Rhizobium favelukesii Putative glutamate dehydrogenase (LPU83_4185)

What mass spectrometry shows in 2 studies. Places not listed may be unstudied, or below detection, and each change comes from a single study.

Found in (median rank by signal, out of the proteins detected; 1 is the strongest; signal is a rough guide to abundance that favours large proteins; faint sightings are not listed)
cultured cells; no. 170 of 3300 (1 study)

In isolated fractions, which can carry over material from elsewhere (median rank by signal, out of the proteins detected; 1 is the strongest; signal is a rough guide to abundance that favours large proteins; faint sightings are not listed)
cultured cells, membranes; no. 170 of 2800 (1 study)
cultured cells, cytosol; no. 360 of 1800 (1 study)